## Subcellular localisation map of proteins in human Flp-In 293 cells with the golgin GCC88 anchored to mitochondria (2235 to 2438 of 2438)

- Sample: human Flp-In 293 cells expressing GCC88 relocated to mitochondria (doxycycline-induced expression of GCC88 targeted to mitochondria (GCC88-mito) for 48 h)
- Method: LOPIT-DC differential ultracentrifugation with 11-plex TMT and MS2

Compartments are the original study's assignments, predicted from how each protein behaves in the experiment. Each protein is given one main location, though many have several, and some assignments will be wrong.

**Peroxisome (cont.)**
symbol	protein
PEX3	Peroxisomal biogenesis factor 3
PHYH	Phytanoyl-CoA dioxygenase, peroxisomal
PXMP2	Peroxisomal membrane protein 2
PXMP4	Peroxisomal membrane protein 4
SCP2	Sterol carrier protein 2
SLC25A17	Peroxisomal membrane protein PMP34

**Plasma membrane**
gene_name	protein_name	note
ADAM17	Disintegrin and metalloproteinase domain-containing protein 17	
ADGRL1	Adhesion G protein-coupled receptor L1	
AKAP5	A-kinase anchor protein 5	
ALCAM	CD166 antigen	
ANO6	Anoctamin-6	
ATP1A1	Sodium/potassium-transporting ATPase subunit alpha-1	
ATP1A3	Sodium/potassium-transporting ATPase subunit alpha-3	
ATP1B1	Sodium/potassium-transporting ATPase subunit beta-1	
ATP2B1	Plasma membrane calcium-transporting ATPase 1	
BCAM	Basal cell adhesion molecule	
BSG	Basigin	
BTN2A1	Butyrophilin subfamily 2 member A1	
CADM1	Cell adhesion molecule 1	
CCNYL1	Cyclin-Y-like protein 1	
CD99L2	CD99 antigen-like protein 2	
CDH2	Cadherin-2	
CNNM3	Metal transporter CNNM3	
CNTNAP2	Contactin-associated protein-like 2	
CTNNA1	Catenin alpha-1	
CTNNB1	Catenin beta-1	
CXADR	Coxsackievirus and adenovirus receptor	
DCUN1D3	DCN1-like protein 3	
DSG2	Desmoglein-2	
EPB41L3	Band 4.1-like protein 3	
EPHB4	Ephrin type-B receptor 4	
F11R	Junctional adhesion molecule A	
GNA11	Guanine nucleotide-binding protein subunit alpha-11	
GNA13	Guanine nucleotide-binding protein subunit alpha-13	
GNAI3	Guanine nucleotide-binding protein G(i) subunit alpha-3	
GNAQ	Guanine nucleotide-binding protein G(q) subunit alpha	
GNG5	Guanine nucleotide-binding protein G(I)/G(S)/G(O) subunit gamma-5	
GOLGA7	Golgin subfamily A member 7	UniProt gives Golgi
GPRIN1	G protein-regulated inducer of neurite outgrowth 1	
INSR	Insulin receptor	
ITGA5	Integrin alpha-5	
ITGAV	Integrin alpha-V	
ITGB1	Integrin beta-1	
ITGB5	Integrin beta-5	
JAK1	Tyrosine-protein kinase JAK1	UniProt gives endomembrane system
JAM3	Junctional adhesion molecule C	
LRRC8A	Volume-regulated anion channel subunit LRRC8A	
LRRC8C	Volume-regulated anion channel subunit LRRC8C	
LRRC8D	Volume-regulated anion channel subunit LRRC8D	
LSR	Lipolysis-stimulated lipoprotein receptor	
MARVELD2	MARVEL domain-containing protein 2	
MFAP3	Microfibril-associated glycoprotein 3	
MPZL1	Myelin protein zero-like protein 1	
NCR3LG1	Natural cytotoxicity triggering receptor 3 ligand 1	
NECTIN2	Nectin-2	
OCLN	Occludin	
PALM3	Paralemmin-3	
PLXNA1	Plexin-A1	
PLXNB2	Plexin-B2	
PTPRF	Receptor-type tyrosine-protein phosphatase F	
RAB8B	Ras-related protein Rab-8B	
RALB	Ras-related protein Ral-B	
RAP2A	Ras-related protein Rap-2a	UniProt gives midbody and cell projection
RELL1	RELT-like protein 1	
RFTN1	Raftlin	
RHOG	Rho-related GTP-binding protein RhoG	
RRAS2	Ras-related protein R-Ras2	
SDC2	Syndecan-2	
SLC12A7	Solute carrier family 12 member 7	
SLC16A1	Monocarboxylate transporter 1	
SLC2A1	Solute carrier family 2, facilitated glucose transporter member 1	
SLC38A1	Sodium-coupled neutral amino acid symporter 1	
SLC39A14	Metal cation symporter ZIP14	
SLC7A1	High affinity cationic amino acid transporter 1	
SLC7A5	Large neutral amino acids transporter small subunit 1	
SNAP23	Synaptosomal-associated protein 23	
STX2	Syntaxin-2	
STX4	Syntaxin-4	
STXBP3	Syntaxin-binding protein 3	
TNFRSF10B	Tumor necrosis factor receptor superfamily member 10B	
WDR6	tRNA (34-2'-O)-methyltransferase regulator WDR6	UniProt gives cytoplasm
ZDHHC20	Palmitoyltransferase ZDHHC20	
ZDHHC5	Palmitoyltransferase ZDHHC5	

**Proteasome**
gene_name	protein
ADRM1	Proteasomal ubiquitin receptor ADRM1
DERA	Deoxyribose-phosphate aldolase
PSMA1	Proteasome subunit alpha type-1
PSMA2	Proteasome subunit alpha type-2
PSMA3	Proteasome subunit alpha type-3
PSMA4	Proteasome subunit alpha type-4
PSMA5	Proteasome subunit alpha type-5
PSMA6	Proteasome subunit alpha type-6
PSMA7	Proteasome subunit alpha type-7
PSMB1	Proteasome subunit beta type-1
PSMB2	Proteasome subunit beta type-2
PSMB3	Proteasome subunit beta type-3
PSMB4	Proteasome subunit beta type-4
PSMB5	Proteasome subunit beta type-5
PSMB6	Proteasome subunit beta type-6
PSMB7	Proteasome subunit beta type-7
PSMC1	26S proteasome regulatory subunit 4
PSMC2	26S proteasome regulatory subunit 7
PSMC4	26S proteasome regulatory subunit 6B
PSMD1	26S proteasome non-ATPase regulatory subunit 1
PSMD11	26S proteasome non-ATPase regulatory subunit 11
PSMD12	26S proteasome non-ATPase regulatory subunit 12
PSMD13	26S proteasome non-ATPase regulatory subunit 13
PSMD14	26S proteasome non-ATPase regulatory subunit 14
PSMD2	26S proteasome non-ATPase regulatory subunit 2
PSMD3	26S proteasome non-ATPase regulatory subunit 3
PSMD6	26S proteasome non-ATPase regulatory subunit 6
PSMD8	26S proteasome non-ATPase regulatory subunit 8
PSME1	Proteasome activator complex subunit 1
PSME2	Proteasome activator complex subunit 2
UCHL5	Ubiquitin carboxyl-terminal hydrolase isozyme L5

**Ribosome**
gene_name	protein	note
ABCF2	ATP-binding cassette sub-family F member 2	
AP1G1	AP-1 complex subunit gamma-1	
ASDURF	ASNSD1 upstream open reading frame protein	
CNOT1	CCR4-NOT transcription complex subunit 1	
CNOT10	CCR4-NOT transcription complex subunit 10	
CNOT3	CCR4-NOT transcription complex subunit 3	
CNOT4	CCR4-NOT transcription complex subunit 4	
CNOT7	CCR4-NOT transcription complex subunit 7	
CNOT9	CCR4-NOT transcription complex subunit 9	
DHX29	ATP-dependent RNA helicase DHX29	
DRG1	Developmentally-regulated GTP-binding protein 1	
EDRF1	Erythroid differentiation-related factor 1	UniProt gives nucleus
EIF2A	Eukaryotic translation initiation factor 2A	
FAM193A	Protein FAM193A	
FKBP3	Peptidyl-prolyl cis-trans isomerase FKBP3	UniProt gives nucleus
GCN1	Stalled ribosome sensor GCN1	
GPBP1L1	Vasculin-like protein 1	UniProt gives nucleus
IBTK	Inhibitor of Bruton tyrosine kinase	
NEDD1	Protein NEDD1	
PRKRA	Interferon-inducible double-stranded RNA-dependent protein kinase activator A	
RACK1	Small ribosomal subunit protein RACK1	
RPL10	Large ribosomal subunit protein uL16	
RPL10A	Large ribosomal subunit protein uL1	
RPL11	Large ribosomal subunit protein uL5	
RPL12	Large ribosomal subunit protein uL11	
RPL13	Large ribosomal subunit protein eL13	
RPL13A	Large ribosomal subunit protein uL13	
RPL14	Large ribosomal subunit protein eL14	
RPL15	Large ribosomal subunit protein eL15	
RPL19	Large ribosomal subunit protein eL19	
RPL21	Large ribosomal subunit protein eL21	
RPL22	Large ribosomal subunit protein eL22	
RPL23	Large ribosomal subunit protein uL14	
RPL23A	Large ribosomal subunit protein uL23	
RPL24	Large ribosomal subunit protein eL24	
RPL26	Large ribosomal subunit protein uL24	
RPL27	Large ribosomal subunit protein eL27	
RPL27A	Large ribosomal subunit protein uL15	
RPL28	Large ribosomal subunit protein eL28	
RPL29	Large ribosomal subunit protein eL29	
RPL30	Large ribosomal subunit protein eL30	
RPL31	Large ribosomal subunit protein eL31	
RPL34	Large ribosomal subunit protein eL34	
RPL35	Large ribosomal subunit protein uL29	
RPL35A	Large ribosomal subunit protein eL33	
RPL36	Large ribosomal subunit protein eL36	
RPL36AL	Ribosomal protein eL42-like	
RPL37	Large ribosomal subunit protein eL37	
RPL37A	Large ribosomal subunit protein eL43	
RPL38	Large ribosomal subunit protein eL38	
RPL4	Large ribosomal subunit protein uL4	
RPL5	Large ribosomal subunit protein uL18	
RPL6	Large ribosomal subunit protein eL6	
RPL7	Large ribosomal subunit protein uL30	
RPL7A	Large ribosomal subunit protein eL8	
RPL8	Large ribosomal subunit protein uL2	
RPL9	Large ribosomal subunit protein uL6	
RPLP0	Large ribosomal subunit protein uL10	
RPLP1	Large ribosomal subunit protein P1	
RPS10	Small ribosomal subunit protein eS10	
RPS11	Small ribosomal subunit protein uS17	
RPS12	Small ribosomal subunit protein eS12	
RPS13	Small ribosomal subunit protein uS15	
RPS14	Small ribosomal subunit protein uS11	
RPS15	Small ribosomal subunit protein uS19	
RPS15A	Small ribosomal subunit protein uS8	
RPS16	Small ribosomal subunit protein uS9	
RPS18	Small ribosomal subunit protein uS13	
RPS19	Small ribosomal subunit protein eS19	
RPS2	Small ribosomal subunit protein uS5	
RPS20	Small ribosomal subunit protein uS10	
RPS21	Small ribosomal subunit protein eS21	
RPS23	Small ribosomal subunit protein uS12	
RPS26	Small ribosomal subunit protein eS26	
RPS27	Small ribosomal subunit protein eS27	
RPS28	Small ribosomal subunit protein eS28	
RPS3	Small ribosomal subunit protein uS3	
RPS3A	Small ribosomal subunit protein eS1	
RPS4X	Small ribosomal subunit protein eS4, X isoform	
RPS6	Small ribosomal subunit protein eS6	
RPS7	Small ribosomal subunit protein eS7	
RPS8	Small ribosomal subunit protein eS8	
RPS9	Small ribosomal subunit protein uS4	
RPSA	Small ribosomal subunit protein uS2	
SACS	Sacsin	
UNK	RING finger protein unkempt homolog	
URI1	Unconventional prefoldin RPB5 interactor 1	
WNK1	Serine/threonine-protein kinase WNK1	
ZC3H15	Zinc finger CCCH domain-containing protein 15	
ZC3H7B	Zinc finger CCCH domain-containing protein 7B	UniProt gives nucleus